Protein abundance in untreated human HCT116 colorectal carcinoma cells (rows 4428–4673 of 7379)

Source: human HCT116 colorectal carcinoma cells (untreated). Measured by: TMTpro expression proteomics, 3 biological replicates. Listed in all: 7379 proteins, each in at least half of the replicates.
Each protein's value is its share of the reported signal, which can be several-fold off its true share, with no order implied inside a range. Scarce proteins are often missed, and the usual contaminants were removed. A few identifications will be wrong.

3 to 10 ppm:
{"symbol": "AARS2", "protein_id": "Q5JTZ9", "name": "Alanine--tRNA ligase, mitochondrial"}
{"symbol": "ABHD13", "protein_id": "Q7L211", "name": "Protein ABHD13"}
{"symbol": "ABHD17B", "protein_id": "Q5VST6", "name": "Alpha/beta hydrolase domain-containing protein 17B"}
{"symbol": "ACAD8", "protein_id": "Q9UKU7", "name": "Isobutyryl-CoA dehydrogenase, mitochondrial"}
{"symbol": "ACSF2", "protein_id": "Q96CM8", "name": "Medium-chain acyl-CoA ligase ACSF2, mitochondrial"}
{"symbol": "ADIRF", "protein_id": "Q15847", "name": "Adipogenesis regulatory factor"}
{"symbol": "ANAPC2", "protein_id": "Q9UJX6", "name": "Anaphase-promoting complex subunit 2"}
{"symbol": "ANK3", "protein_id": "Q12955", "name": "Ankyrin-3"}
{"symbol": "ANKLE2", "protein_id": "Q86XL3", "name": "Ankyrin repeat and LEM domain-containing protein 2"}
{"symbol": "APH1A", "protein_id": "Q96BI3", "name": "Gamma-secretase subunit APH-1A"}
{"symbol": "APOOL", "protein_id": "Q6UXV4", "name": "MICOS complex subunit MIC27"}
{"symbol": "ARFRP1", "protein_id": "Q13795", "name": "ADP-ribosylation factor-related protein 1"}
{"symbol": "ARHGAP35", "protein_id": "Q9NRY4", "name": "Rho GTPase-activating protein 35"}
{"symbol": "ARHGAP4", "protein_id": "P98171", "name": "Rho GTPase-activating protein 4"}
{"symbol": "ASCC1", "protein_id": "Q8N9N2", "name": "Activating signal cointegrator 1 complex subunit 1"}
{"symbol": "ASRGL1", "protein_id": "Q7L266", "name": "Isoaspartyl peptidase/L-asparaginase"}
{"symbol": "ATG14", "protein_id": "Q6ZNE5", "name": "Beclin 1-associated autophagy-related key regulator"}
{"symbol": "BCL2L12", "protein_id": "Q9HB09", "name": "Bcl-2-like protein 12"}
{"symbol": "BLM", "protein_id": "P54132", "name": "RecQ-like DNA helicase BLM"}
{"symbol": "C3", "protein_id": "P01024", "name": "Complement C3"}
{"symbol": "CA13", "protein_id": "Q8N1Q1", "name": "Carbonic anhydrase 13"}
{"symbol": "CAAP1", "protein_id": "Q9H8G2", "name": "Caspase activity and apoptosis inhibitor 1"}
{"symbol": "CAMLG", "protein_id": "P49069", "name": "Guided entry of tail-anchored proteins factor CAMLG"}
{"symbol": "CAPN7", "protein_id": "Q9Y6W3", "name": "Calpain-7"}
{"symbol": "CBARP", "protein_id": "Q8N350", "name": "Voltage-dependent calcium channel beta subunit-associated regulatory protein"}
{"symbol": "CBFB", "protein_id": "Q13951", "name": "Core-binding factor subunit beta"}
{"symbol": "CBX8", "protein_id": "Q9HC52", "name": "Chromobox protein homolog 8"}
{"symbol": "CCDC32", "protein_id": "Q9BV29", "name": "Coiled-coil domain-containing protein 32"}
{"symbol": "CCDC85C", "protein_id": "A6NKD9", "name": "Coiled-coil domain-containing protein 85C"}
{"symbol": "CCDC88C", "protein_id": "Q9P219", "name": "Protein Daple"}
{"symbol": "CCDC91", "protein_id": "Q7Z6B0", "name": "Coiled-coil domain-containing protein 91"}
{"symbol": "CCDC93", "protein_id": "Q567U6", "name": "Coiled-coil domain-containing protein 93"}
{"symbol": "CDCA8", "protein_id": "Q53HL2", "name": "Borealin"}
{"symbol": "CDKN1A", "protein_id": "P38936", "name": "Cyclin-dependent kinase inhibitor 1"}
{"symbol": "CENPV", "protein_id": "Q7Z7K6", "name": "Centromere protein V"}
{"symbol": "CEP170B", "protein_id": "Q9Y4F5", "name": "Centrosomal protein of 170 kDa protein B"}
{"symbol": "CEP41", "protein_id": "Q9BYV8", "name": "Centrosomal protein of 41 kDa"}
{"symbol": "CEP43", "protein_id": "O95684", "name": "Centrosomal protein 43"}
{"symbol": "CEP97", "protein_id": "Q8IW35", "name": "Centrosomal protein of 97 kDa"}
{"symbol": "CERS6", "protein_id": "Q6ZMG9", "name": "Ceramide synthase 6"}
{"symbol": "CFAP36", "protein_id": "Q96G28", "name": "Cilia- and flagella-associated protein 36"}
{"symbol": "CIAO2A", "protein_id": "Q9H5X1", "name": "Cytosolic iron-sulfur assembly component 2A"}
{"symbol": "CIP2A", "protein_id": "Q8TCG1", "name": "Protein CIP2A"}
{"symbol": "CIT", "protein_id": "O14578", "name": "Citron Rho-interacting kinase"}
{"symbol": "CLDN4", "protein_id": "O14493", "name": "Claudin-4"}
{"symbol": "CLDND1", "protein_id": "Q9NY35", "name": "Claudin domain-containing protein 1"}
{"symbol": "CLSPN", "protein_id": "Q9HAW4", "name": "Claspin"}
{"symbol": "COASY", "protein_id": "Q13057", "name": "Bifunctional coenzyme A synthase"}
{"symbol": "COG3", "protein_id": "Q96JB2", "name": "Conserved oligomeric Golgi complex subunit 3"}
{"symbol": "COG4", "protein_id": "Q9H9E3", "name": "Conserved oligomeric Golgi complex subunit 4"}
{"symbol": "COMMD2", "protein_id": "Q86X83", "name": "COMM domain-containing protein 2"}
{"symbol": "COMTD1", "protein_id": "Q86VU5", "name": "Catechol O-methyltransferase domain-containing protein 1"}
{"symbol": "COQ7", "protein_id": "Q99807", "name": "NADPH-dependent 3-demethoxyubiquinone 3-hydroxylase, mitochondrial"}
{"symbol": "COX18", "protein_id": "Q8N8Q8", "name": "Cytochrome c oxidase assembly protein COX18, mitochondrial"}
{"symbol": "CRYM", "protein_id": "Q14894", "name": "Ketimine reductase mu-crystallin"}
{"symbol": "CTDP1", "protein_id": "Q9Y5B0", "name": "RNA polymerase II subunit A C-terminal domain phosphatase"}
{"symbol": "CTNNBIP1", "protein_id": "Q9NSA3", "name": "Beta-catenin-interacting protein 1"}
{"symbol": "CUEDC2", "protein_id": "Q9H467", "name": "CUE domain-containing protein 2"}
{"symbol": "CYBRD1", "protein_id": "Q53TN4", "name": "Plasma membrane ascorbate-dependent reductase CYBRD1"}
{"symbol": "CYFIP2", "protein_id": "Q96F07", "name": "Cytoplasmic FMR1-interacting protein 2"}
{"symbol": "CYP4F11", "protein_id": "Q9HBI6", "name": "Cytochrome P450 4F11"}
{"symbol": "DDX12P", "protein_id": "Q92771", "name": "Putative ATP-dependent DNA helicase DDX12"}
{"symbol": "DGKA", "protein_id": "P23743", "name": "Diacylglycerol kinase alpha"}
{"symbol": "DGUOK", "protein_id": "Q16854", "name": "Deoxyguanosine kinase, mitochondrial"}
{"symbol": "DHRS11", "protein_id": "Q6UWP2", "name": "Dehydrogenase/reductase SDR family member 11"}
{"symbol": "DHX36", "protein_id": "Q9H2U1", "name": "ATP-dependent DNA/RNA helicase DHX36"}
{"symbol": "DOCK11", "protein_id": "Q5JSL3", "name": "Dedicator of cytokinesis protein 11"}
{"symbol": "DOHH", "protein_id": "Q9BU89", "name": "Deoxyhypusine hydroxylase"}
{"symbol": "DPH6", "protein_id": "Q7L8W6", "name": "Diphthine--ammonia ligase"}
{"symbol": "DPY19L4", "protein_id": "Q7Z388", "name": "Probable C-mannosyltransferase DPY19L4"}
{"symbol": "E2F4", "protein_id": "Q16254", "name": "Transcription factor E2F4"}
{"symbol": "EFR3A", "protein_id": "Q14156", "name": "Protein EFR3 homolog A"}
{"symbol": "EIF4ENIF1", "protein_id": "Q9NRA8", "name": "Eukaryotic translation initiation factor 4E transporter"}
{"symbol": "EMC4", "protein_id": "Q5J8M3", "name": "ER membrane protein complex subunit 4"}
{"symbol": "ENO3", "protein_id": "P13929", "name": "Beta-enolase"}
{"symbol": "ENY2", "protein_id": "Q9NPA8", "name": "Transcription and mRNA export factor ENY2"}
{"symbol": "EPB41L5", "protein_id": "Q9HCM4", "name": "Band 4.1-like protein 5"}
{"symbol": "ESRP2", "protein_id": "Q9H6T0", "name": "Epithelial splicing regulatory protein 2"}
{"symbol": "EXOC3", "protein_id": "O60645", "name": "Exocyst complex component 3"}
{"symbol": "F2RL1", "protein_id": "P55085", "name": "Proteinase-activated receptor 2"}
{"symbol": "FABP6", "protein_id": "P51161", "name": "Gastrotropin"}
{"symbol": "FBXO38", "protein_id": "Q6PIJ6", "name": "F-box only protein 38"}
{"symbol": "FER", "protein_id": "P16591", "name": "Tyrosine-protein kinase Fer"}
{"symbol": "FN3K", "protein_id": "Q9H479", "name": "Fructosamine-3-kinase"}
{"symbol": "FPGT", "protein_id": "O14772", "name": "Fucose-1-phosphate guanylyltransferase"}
{"symbol": "GMEB1", "protein_id": "Q9Y692", "name": "Glucocorticoid modulatory element-binding protein 1"}
{"symbol": "GOLIM4", "protein_id": "O00461", "name": "Golgi integral membrane protein 4"}
{"symbol": "GPATCH11", "protein_id": "Q8N954", "name": "G patch domain-containing protein 11"}
{"symbol": "GTF2H1", "protein_id": "P32780", "name": "General transcription factor IIH subunit 1"}
{"symbol": "GTF2H2", "protein_id": "Q13888", "name": "General transcription factor IIH subunit 2"}
{"symbol": "GTF2H3", "protein_id": "Q13889", "name": "General transcription factor IIH subunit 3"}
{"symbol": "GTF3C3", "protein_id": "Q9Y5Q9", "name": "General transcription factor 3C polypeptide 3"}
{"symbol": "HELZ", "protein_id": "P42694", "name": "Probable helicase with zinc finger domain"}
{"symbol": "HLA-H", "protein_id": "P01893", "name": "Putative HLA class I histocompatibility antigen, alpha chain H"}
{"symbol": "HMCES", "protein_id": "Q96FZ2", "name": "Abasic site processing protein HMCES"}
{"symbol": "HOOK2", "protein_id": "Q96ED9", "name": "Protein Hook homolog 2"}
{"symbol": "HPS6", "protein_id": "Q86YV9", "name": "BLOC-2 complex member HPS6"}
{"symbol": "ID1", "protein_id": "P41134", "name": "DNA-binding protein inhibitor ID-1"}
{"symbol": "IMP3", "protein_id": "Q9NV31", "name": "U3 small nucleolar ribonucleoprotein protein IMP3"}
{"symbol": "IMPA2", "protein_id": "O14732", "name": "Inositol monophosphatase 2"}
{"symbol": "INCENP", "protein_id": "Q9NQS7", "name": "Inner centromere protein"}
{"symbol": "INTS10", "protein_id": "Q9NVR2", "name": "Integrator complex subunit 10"}
{"symbol": "INTS6", "protein_id": "Q9UL03", "name": "Integrator complex subunit 6"}
{"symbol": "INTS7", "protein_id": "Q9NVH2", "name": "Integrator complex subunit 7"}
{"symbol": "IPO8", "protein_id": "O15397", "name": "Importin-8"}
{"symbol": "IRF2BP1", "protein_id": "Q8IU81", "name": "Interferon regulatory factor 2-binding protein 1"}
{"symbol": "ITSN1", "protein_id": "Q15811", "name": "Intersectin-1"}
{"symbol": "KAZN", "protein_id": "Q674X7", "name": "Kazrin"}
{"symbol": "KBTBD4", "protein_id": "Q9NVX7", "name": "Kelch repeat and BTB domain-containing protein 4"}
{"symbol": "KCT2", "protein_id": "Q8NC54", "name": "Keratinocyte-associated transmembrane protein 2"}
{"symbol": "KIDINS220", "protein_id": "Q9ULH0", "name": "Kinase D-interacting substrate of 220 kDa"}
{"symbol": "KIF13B", "protein_id": "Q9NQT8", "name": "Kinesin-like protein KIF13B"}
{"symbol": "KIF14", "protein_id": "Q15058", "name": "Kinesin-like protein KIF14"}
{"symbol": "KIF3C", "protein_id": "O14782", "name": "Kinesin-like protein KIF3C"}
{"symbol": "KMT2A", "protein_id": "Q03164", "name": "Histone-lysine N-methyltransferase 2A"}
{"symbol": "LAS1L", "protein_id": "Q9Y4W2", "name": "Ribosomal biogenesis protein LAS1L"}
{"symbol": "LDB1", "protein_id": "Q86U70", "name": "LIM domain-binding protein 1"}
{"symbol": "LENG1", "protein_id": "Q96BZ8", "name": "Leukocyte receptor cluster member 1"}
{"symbol": "LENG8", "protein_id": "Q96PV6", "name": "Leukocyte receptor cluster member 8"}
{"symbol": "LPIN2", "protein_id": "Q92539", "name": "Phosphatidate phosphatase LPIN2"}
{"symbol": "LRCH3", "protein_id": "Q96II8", "name": "DISP complex protein LRCH3"}
{"symbol": "LRIF1", "protein_id": "Q5T3J3", "name": "Ligand-dependent nuclear receptor-interacting factor 1"}
{"symbol": "LRRC1", "protein_id": "Q9BTT6", "name": "Leucine-rich repeat-containing protein 1"}
{"symbol": "LTBP3", "protein_id": "Q9NS15", "name": "Latent-transforming growth factor beta-binding protein 3"}
{"symbol": "MAEA", "protein_id": "Q7L5Y9", "name": "E3 ubiquitin-protein transferase MAEA"}
{"symbol": "MAN1B1", "protein_id": "Q9UKM7", "name": "Endoplasmic reticulum mannosyl-oligosaccharide 1,2-alpha-mannosidase"}
{"symbol": "MAP3K2", "protein_id": "Q9Y2U5", "name": "Mitogen-activated protein kinase kinase kinase 2"}
{"symbol": "MAP3K20", "protein_id": "Q9NYL2", "name": "Mitogen-activated protein kinase kinase kinase 20"}
{"symbol": "MAP3K7", "protein_id": "O43318", "name": "Mitogen-activated protein kinase kinase kinase 7"}
{"symbol": "MAPK14", "protein_id": "Q16539", "name": "Mitogen-activated protein kinase 14"}
{"symbol": "MBD2", "protein_id": "Q9UBB5", "name": "Methyl-CpG-binding domain protein 2"}
{"symbol": "MCCC1", "protein_id": "Q96RQ3", "name": "Methylcrotonoyl-CoA carboxylase subunit alpha, mitochondrial"}
{"symbol": "MCM3AP", "protein_id": "O60318", "name": "Germinal-center associated nuclear protein"}
{"symbol": "MECP2", "protein_id": "P51608", "name": "Methyl-CpG-binding protein 2"}
{"symbol": "MED16", "protein_id": "Q9Y2X0", "name": "Mediator of RNA polymerase II transcription subunit 16"}
{"symbol": "MED27", "protein_id": "Q6P2C8", "name": "Mediator of RNA polymerase II transcription subunit 27"}
{"symbol": "MED4", "protein_id": "Q9NPJ6", "name": "Mediator of RNA polymerase II transcription subunit 4"}
{"symbol": "MGRN1", "protein_id": "O60291", "name": "E3 ubiquitin-protein ligase MGRN1"}
{"symbol": "MICU1", "protein_id": "Q9BPX6", "name": "Calcium uptake protein 1, mitochondrial"}
{"symbol": "MRPL23", "protein_id": "Q16540", "name": "Large ribosomal subunit protein uL23m"}
{"symbol": "MRPL43", "protein_id": "Q8N983", "name": "Large ribosomal subunit protein mL43"}
{"symbol": "MRPS12", "protein_id": "O15235", "name": "Small ribosomal subunit protein uS12m"}
{"symbol": "MRPS14", "protein_id": "O60783", "name": "Small ribosomal subunit protein uS14m"}
{"symbol": "MT-ND1", "protein_id": "P03886", "name": "NADH-ubiquinone oxidoreductase chain 1"}
{"symbol": "MTERF4", "protein_id": "Q7Z6M4", "name": "Transcription termination factor 4, mitochondrial"}
{"symbol": "MTFMT", "protein_id": "Q96DP5", "name": "Methionyl-tRNA formyltransferase, mitochondrial"}
{"symbol": "MTFP1", "protein_id": "Q9UDX5", "name": "Mitochondrial fission process protein 1"}
{"symbol": "MTIF2", "protein_id": "P46199", "name": "Translation initiation factor IF-2, mitochondrial"}
{"symbol": "MTIF3", "protein_id": "Q9H2K0", "name": "Translation initiation factor IF-3, mitochondrial"}
{"symbol": "MTMR1", "protein_id": "Q13613", "name": "Phosphatidylinositol-3-phosphate phosphatase MTMR1"}
{"symbol": "NAA20", "protein_id": "P61599", "name": "N-alpha-acetyltransferase 20"}
{"symbol": "NAB2", "protein_id": "Q15742", "name": "NGFI-A-binding protein 2"}
{"symbol": "NAGLU", "protein_id": "P54802", "name": "Alpha-N-acetylglucosaminidase"}
{"symbol": "NDUFAF5", "protein_id": "Q5TEU4", "name": "Arginine-hydroxylase NDUFAF5, mitochondrial"}
{"symbol": "NME6", "protein_id": "O75414", "name": "Nucleoside diphosphate kinase 6"}
{"symbol": "NME7", "protein_id": "Q9Y5B8", "name": "Nucleoside diphosphate kinase homolog 7"}
{"symbol": "NMNAT3", "protein_id": "Q96T66", "name": "Nicotinamide/nicotinic acid mononucleotide adenylyltransferase 3"}
{"symbol": "NSUN6", "protein_id": "Q8TEA1", "name": "tRNA (cytosine(72)-C(5))-methyltransferase NSUN6"}
{"symbol": "OAS3", "protein_id": "Q9Y6K5", "name": "2'-5'-oligoadenylate synthase 3"}
{"symbol": "OPLAH", "protein_id": "O14841", "name": "5-oxoprolinase"}
{"symbol": "ORC2", "protein_id": "Q13416", "name": "Origin recognition complex subunit 2"}
{"symbol": "P4HTM", "protein_id": "Q9NXG6", "name": "Transmembrane prolyl 4-hydroxylase"}
{"symbol": "PCLAF", "protein_id": "Q15004", "name": "PCNA-associated factor"}
{"symbol": "PHKB", "protein_id": "Q93100", "name": "Phosphorylase b kinase regulatory subunit beta"}
{"symbol": "POLA2", "protein_id": "Q14181", "name": "DNA polymerase alpha subunit B"}
{"symbol": "POLD1", "protein_id": "P28340", "name": "DNA polymerase delta catalytic subunit"}
{"symbol": "POLR2L", "protein_id": "P62875", "name": "DNA-directed RNA polymerases I, II, and III subunit RPABC5"}
{"symbol": "PPHLN1", "protein_id": "Q8NEY8", "name": "Periphilin-1"}
{"symbol": "PPP1R12C", "protein_id": "Q9BZL4", "name": "Protein phosphatase 1 regulatory subunit 12C"}
{"symbol": "PPP2R5A", "protein_id": "Q15172", "name": "Serine/threonine-protein phosphatase 2A 56 kDa regulatory subunit alpha isoform"}
{"symbol": "PRKD2", "protein_id": "Q9BZL6", "name": "Serine/threonine-protein kinase D2"}
{"symbol": "PRKRIP1", "protein_id": "Q9H875", "name": "PRKR-interacting protein 1"}
{"symbol": "PRPF38B", "protein_id": "Q5VTL8", "name": "Pre-mRNA-splicing factor 38B"}
{"symbol": "PTDSS1", "protein_id": "P48651", "name": "Phosphatidylserine synthase 1"}
{"symbol": "PYROXD1", "protein_id": "Q8WU10", "name": "Pyridine nucleotide-disulfide oxidoreductase domain-containing protein 1"}
{"symbol": "Q6ZSR9", "protein_id": "Q6ZSR9", "name": "Uncharacterized protein FLJ45252"}
{"symbol": "R3HDM1", "protein_id": "Q15032", "name": "R3H domain-containing protein 1"}
{"symbol": "RABL3", "protein_id": "Q5HYI8", "name": "Rab-like protein 3"}
{"symbol": "RAPH1", "protein_id": "Q70E73", "name": "Ras-associated and pleckstrin homology domains-containing protein 1"}
{"symbol": "RARS2", "protein_id": "Q5T160", "name": "Probable arginine--tRNA ligase, mitochondrial"}
{"symbol": "RBM38", "protein_id": "Q9H0Z9", "name": "RNA-binding protein 38"}
{"symbol": "RBM5", "protein_id": "P52756", "name": "RNA-binding protein 5"}
{"symbol": "RCCD1", "protein_id": "A6NED2", "name": "RCC1 domain-containing protein 1"}
{"symbol": "REEP4", "protein_id": "Q9H6H4", "name": "Receptor expression-enhancing protein 4"}
{"symbol": "RETREG2", "protein_id": "Q8NC44", "name": "Reticulophagy regulator 2"}
{"symbol": "RHOD", "protein_id": "O00212", "name": "Rho-related GTP-binding protein RhoD"}
{"symbol": "RHOT1", "protein_id": "Q8IXI2", "name": "Mitochondrial Rho GTPase 1"}
{"symbol": "RNF10", "protein_id": "Q8N5U6", "name": "E3 ubiquitin-protein ligase RNF10"}
{"symbol": "RNF139", "protein_id": "Q8WU17", "name": "E3 ubiquitin-protein ligase RNF139"}
{"symbol": "ROMO1", "protein_id": "P60602", "name": "Reactive oxygen species modulator 1"}
{"symbol": "RPS29", "protein_id": "P62273", "name": "Small ribosomal subunit protein uS14"}
{"symbol": "SACS", "protein_id": "Q9NZJ4", "name": "Sacsin"}
{"symbol": "SDR39U1", "protein_id": "Q9NRG7", "name": "Epimerase family protein SDR39U1"}
{"symbol": "SETD7", "protein_id": "Q8WTS6", "name": "Histone-lysine N-methyltransferase SETD7"}
{"symbol": "SIPA1L3", "protein_id": "O60292", "name": "Signal-induced proliferation-associated 1-like protein 3"}
{"symbol": "SLC20A1", "protein_id": "Q8WUM9", "name": "Sodium-dependent phosphate transporter 1"}
{"symbol": "SLC25A19", "protein_id": "Q9HC21", "name": "Mitochondrial thiamine pyrophosphate carrier"}
{"symbol": "SLC35F6", "protein_id": "Q8N357", "name": "Solute carrier family 35 member F6"}
{"symbol": "SLC7A11", "protein_id": "Q9UPY5", "name": "Cystine/glutamate transporter"}
{"symbol": "SLC7A2", "protein_id": "P52569", "name": "Cationic amino acid transporter 2"}
{"symbol": "SMAD2", "protein_id": "Q15796", "name": "Mothers against decapentaplegic homolog 2"}
{"symbol": "SMIM12", "protein_id": "Q96EX1", "name": "Small integral membrane protein 12"}
{"symbol": "SNX30", "protein_id": "Q5VWJ9", "name": "Sorting nexin-30"}
{"symbol": "SNX8", "protein_id": "Q9Y5X2", "name": "Sorting nexin-8"}
{"symbol": "SPC25", "protein_id": "Q9HBM1", "name": "Kinetochore protein Spc25"}
{"symbol": "SPTBN2", "protein_id": "O15020", "name": "Spectrin beta chain, non-erythrocytic 2"}
{"symbol": "STRBP", "protein_id": "Q96SI9", "name": "Spermatid perinuclear RNA-binding protein"}
{"symbol": "SVIL", "protein_id": "O95425", "name": "Supervillin"}
{"symbol": "TAF2", "protein_id": "Q6P1X5", "name": "Transcription initiation factor TFIID subunit 2"}
{"symbol": "TASOR2", "protein_id": "Q5VWN6", "name": "Protein TASOR 2"}
{"symbol": "TBC1D2", "protein_id": "Q9BYX2", "name": "TBC1 domain family member 2A"}
{"symbol": "TBL1X", "protein_id": "O60907", "name": "F-box-like/WD repeat-containing protein TBL1X"}
{"symbol": "TDP1", "protein_id": "Q9NUW8", "name": "Tyrosyl-DNA phosphodiesterase 1"}
{"symbol": "TDRD3", "protein_id": "Q9H7E2", "name": "Tudor domain-containing protein 3"}
{"symbol": "TEX264", "protein_id": "Q9Y6I9", "name": "Testis-expressed protein 264"}
{"symbol": "TFB2M", "protein_id": "Q9H5Q4", "name": "Dimethyladenosine transferase 2, mitochondrial"}
{"symbol": "TIMM29", "protein_id": "Q9BSF4", "name": "Mitochondrial import inner membrane translocase subunit Tim29"}
{"symbol": "TJP3", "protein_id": "O95049", "name": "Tight junction protein ZO-3"}
{"symbol": "TLK1", "protein_id": "Q9UKI8", "name": "Serine/threonine-protein kinase tousled-like 1"}
{"symbol": "TMEM104", "protein_id": "Q8NE00", "name": "Transmembrane protein 104"}
{"symbol": "TMEM115", "protein_id": "Q12893", "name": "Transmembrane protein 115"}
{"symbol": "TMEM259", "protein_id": "Q4ZIN3", "name": "Membralin"}
{"symbol": "TMEM65", "protein_id": "Q6PI78", "name": "Transmembrane protein 65"}
{"symbol": "TNRC6C", "protein_id": "Q9HCJ0", "name": "Trinucleotide repeat-containing gene 6C protein"}
{"symbol": "TP53BP2", "protein_id": "Q13625", "name": "Apoptosis-stimulating of p53 protein 2"}
{"symbol": "TRAPPC6B", "protein_id": "Q86SZ2", "name": "Trafficking protein particle complex subunit 6B"}
{"symbol": "TRMT1L", "protein_id": "Q7Z2T5", "name": "tRNA (guanine(27)-N(2))-dimethyltransferase"}
{"symbol": "TSC22D1", "protein_id": "Q15714", "name": "TSC22 domain family protein 1"}
{"symbol": "TSR3", "protein_id": "Q9UJK0", "name": "18S rRNA aminocarboxypropyltransferase"}
{"symbol": "TTL", "protein_id": "Q8NG68", "name": "Tubulin--tyrosine ligase"}
{"symbol": "TXNRD2", "protein_id": "Q9NNW7", "name": "Thioredoxin reductase 2, mitochondrial"}
{"symbol": "UBE2Q1", "protein_id": "Q7Z7E8", "name": "Ubiquitin-conjugating enzyme E2 Q1"}
{"symbol": "UGGT2", "protein_id": "Q9NYU1", "name": "UDP-glucose:glycoprotein glucosyltransferase 2"}
{"symbol": "UMAD1", "protein_id": "C9J7I0", "name": "UBAP1-MVB12-associated (UMA)-domain containing protein 1"}
{"symbol": "URGCP", "protein_id": "Q8TCY9", "name": "Up-regulator of cell proliferation"}
{"symbol": "USP13", "protein_id": "Q92995", "name": "Ubiquitin carboxyl-terminal hydrolase 13"}
{"symbol": "USP22", "protein_id": "Q9UPT9", "name": "Ubiquitin carboxyl-terminal hydrolase 22"}
{"symbol": "UTP3", "protein_id": "Q9NQZ2", "name": "Something about silencing protein 10"}
{"symbol": "UXS1", "protein_id": "Q8NBZ7", "name": "UDP-glucuronic acid decarboxylase 1"}
{"symbol": "UXT", "protein_id": "Q9UBK9", "name": "Protein UXT"}
{"symbol": "VAV2", "protein_id": "P52735", "name": "Guanine nucleotide exchange factor VAV2"}
{"symbol": "VPS33A", "protein_id": "Q96AX1", "name": "Vacuolar protein sorting-associated protein 33A"}
{"symbol": "VPS33B", "protein_id": "Q9H267", "name": "Vacuolar protein sorting-associated protein 33B"}
{"symbol": "VPS45", "protein_id": "Q9NRW7", "name": "Vacuolar protein sorting-associated protein 45"}
{"symbol": "ZDHHC13", "protein_id": "Q8IUH4", "name": "Palmitoyltransferase ZDHHC13"}
{"symbol": "ZNRF2", "protein_id": "Q8NHG8", "name": "E3 ubiquitin-protein ligase ZNRF2"}